# Oryza sativa Os01g0711400 – Glycine cleavage system P protein

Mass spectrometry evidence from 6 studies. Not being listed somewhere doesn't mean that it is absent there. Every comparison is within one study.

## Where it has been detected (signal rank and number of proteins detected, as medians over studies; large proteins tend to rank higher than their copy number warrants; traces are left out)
• leaf — rank 370 of 6200 (5 studies, 160 to 4000)
• leaf (Oryza sativa with Schizotetranychus oryzae) — rank 270 of 510 (1 study)
• shoot (Oryza sativa with Rhizoctonia solani) — rank 2500 of 4300 (1 study)
• shoot — rank 2600 of 4300 (1 study)
• seed — rank 3200 of 6000 (1 study)

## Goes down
• leaves of greenhouse-grown Oryza sativa cv. Nipponbare plants; Schizotetranychus oryzae infestation vs control: 1.6× (n=3)

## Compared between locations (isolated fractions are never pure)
• Oryza sativa; seed vs leaf: 3.7× lower (n=3)